Title: Amuc_1951 – NADH:flavin oxidoreductase/NADH oxidase in Akkermansia muciniphila [B2UNP8]

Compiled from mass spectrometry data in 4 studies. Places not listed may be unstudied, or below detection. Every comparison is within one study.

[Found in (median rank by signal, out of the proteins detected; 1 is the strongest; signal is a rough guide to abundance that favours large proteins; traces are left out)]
- cultured cells; no. 370 of 950 (2 studies, 88 to 660)
- feces (Mus musculus with Bacteroides caecimuris with Akkermansia muciniphila); no. 2600 of 3900 (1 study)

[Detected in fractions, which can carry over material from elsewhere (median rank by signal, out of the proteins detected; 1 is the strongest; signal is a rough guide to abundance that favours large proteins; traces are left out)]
- cultured cells, EV-free supernatant; no. 160 of 1000 (1 study)

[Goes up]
- feces of gnotobiotic mice colonized with Bacteroides caecimuris | added Akkermansia muciniphila vs Bacteroides caecimuris alone, in control mice | quantified only in wild type, +Akkermansia (n=6)
- feces of gnotobiotic mice colonized with Bacteroides caecimuris | added Akkermansia muciniphila vs Bacteroides caecimuris alone, in Hsp60-deleted mice | quantified only in Hsp60 deletion, +Akkermansia (n=6)

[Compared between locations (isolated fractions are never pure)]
- secreted fractions of Akkermansia muciniphila culture medium | extracellular vesicles vs EV-free supernatant | 25x lower (n=3)